== RHTO_00230 50S ribosomal protein l27 in Rhodotorula toruloides [M7WYV6] ==

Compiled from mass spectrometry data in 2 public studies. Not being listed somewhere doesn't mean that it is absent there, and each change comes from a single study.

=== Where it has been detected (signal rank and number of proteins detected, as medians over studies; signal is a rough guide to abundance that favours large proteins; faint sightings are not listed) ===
• cultured cells — rank 1200 of 3000 (2 studies, 1100 to 1300)

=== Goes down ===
• Rhodotorula toruloides CBS 14 cells grown in batch bioreactor cultures under nitrogen limitation | xylose vs glucose as sole carbon source | 1.8× (n=3)
• Rhodotorula toruloides cells grown on xylose in batch bioreactors | 120 h stationary phase vs 48 h exponential phase | 1.7× (n=3)
• Rhodotorula toruloides cells grown on xylose in batch bioreactors | 168 h late stationary phase vs 48 h exponential phase | 1.9× (n=3)